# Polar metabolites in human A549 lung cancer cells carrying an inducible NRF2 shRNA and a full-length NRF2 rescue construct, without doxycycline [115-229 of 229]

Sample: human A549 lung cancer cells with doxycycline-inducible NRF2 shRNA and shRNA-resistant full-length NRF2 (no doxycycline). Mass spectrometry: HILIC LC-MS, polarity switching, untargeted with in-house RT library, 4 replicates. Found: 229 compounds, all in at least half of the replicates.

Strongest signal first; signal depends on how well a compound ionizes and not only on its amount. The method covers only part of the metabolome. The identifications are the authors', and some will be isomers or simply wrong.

Glycyl-Valine; Indole; 3-Methylpyruvic acid; Urocanic acid; Thiamine; Methylimidazoleacetic acid; Glu-Lys; Glu-Glu; Pro-hydroxyPro; N-Acetylneuraminic acid; Methyl phosphate; Asp-Lys; Hippuric acid; N-Acetylaspartic acid; Sphingosine; Sapropterin; Thymidine; 2-Phosphoglyceric acid or 3-Phosphoglyceric acid; Fucose 1-phosphate; N-Acetylglucosamine 6-phosphate.
Citraconic acid; Arabitol; Adipic acid or 2-Methylglutaric acid; Arginyl-proline; Phosphoenolpyruvic acid; Orotidine; Phenyl sulfate; N5-Acetylornithine or N5-Ethylglutamine; CAR 6:0; Ala-His; 1-Methyladenosine; Cortol; Glucose 6-phosphate; 1-Methylxanthine; Kynurenic acid; Phenol; AMP; Asp-Leu or gamma-Glutamylvaline; Cystathionine; Dimethyluric acid.
Phosphatidylinositol; Inosine; N-Acetylglutamine; Ribose; Leu-Gln; 1-Methylguanosine; N-Acetyltaurine; Arg-Glu; Ornithine; Isovalerylglycine; Ala-Pro; Ribose 5-phosphate; CDP-ethanolamine; Aspartylglucosamine; N-Acetyltryptophan; O-Acetylhomoserine; 3-Hydroxyanthranilic acid; Gly-Lys; N-Acetylarginine; Pseudouridine.
Glu-Cys; UMP; CAR 14:1; o-Cresol sulfate or p-Cresol sulfate; Phosphoethanolamine; Quinic acid; 1-Pyrroline-5-carboxylic acid; Creatinine; Leu-His; Lys-Lys; 4-Imidazolone-5-propionic acid or Imidazolelactic acid; Cortisol; Cinnamoylglycine or Indole-3-lactic acid; Glycerol 3-phosphate; IMP; Octadecanedioic acid; CDP-choline; Ser-Val; Glycocholic acid; N-Acetylglutamic acid.
Hexanoic acid or Isocaproic acid; Nicotinamide riboside; Orotic acid; gamma-Glutamylhistidine; Fructose 1,6-bisphosphate; Homocitrulline; Lys-Gln; Asp-Glu; Glucosamine 6-phosphate; Deoxyuridine; NADP+; Kynurenine; 2-Hydroxypalmitic acid; Cystine; Ala-Ala; GDP-mannose; Cysteic acid; Ser-Gln; GDP-fucose; Glu-Leu.
UDP-glucose or UDP-galactose; 4a-Carbinolamine tetrahydrobiopterin; Sedoheptulose 7-phosphate; Galactaric acid; LPC 18:2; Glu-Thr: detected in 3 of 4; gamma-Glutamylalanine; Glu-Gly; gamma-Glutamylmethionine; CMP; Sedoheptulose; Taurodeoxycholic acid or Taurochenodeoxycholic acid: detected in 3 of 4; Glyceric acid: detected in 2 of 4; GMP; 2-Hydroxymyristic acid.